== fabL, Enoyl-[acyl-carrier-protein] reductase [NADPH] FabL, Bacillus subtilis ==

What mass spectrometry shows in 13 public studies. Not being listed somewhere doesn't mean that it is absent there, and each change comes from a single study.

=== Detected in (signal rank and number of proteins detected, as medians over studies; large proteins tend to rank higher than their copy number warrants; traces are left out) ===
cultured cells: #310 of 1700 (8 studies, middle half 270 to 360)
pellicle biofilm: #410 of 2500 (1 study)
spores and germinating cells: #500 of 1500 (1 study)
spores: #540 of 1500 (2 studies, 370 to 700)

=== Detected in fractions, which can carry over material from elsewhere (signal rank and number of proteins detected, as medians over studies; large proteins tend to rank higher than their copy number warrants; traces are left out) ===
cultured cells, cytosol: #240 of 1100 (1 study)
cultured cells, soluble fraction: #370 of 1700 (1 study)

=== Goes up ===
Bacillus subtilis cultures grown in LB medium at 37 °C | ymcA deletion vs wild type, before heat shock | 3.3x (n=3)

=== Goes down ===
pellicle biofilm of Bacillus subtilis NCIB 3610 | 32 h vs 8 h of biofilm growth | 1.5x (n=3)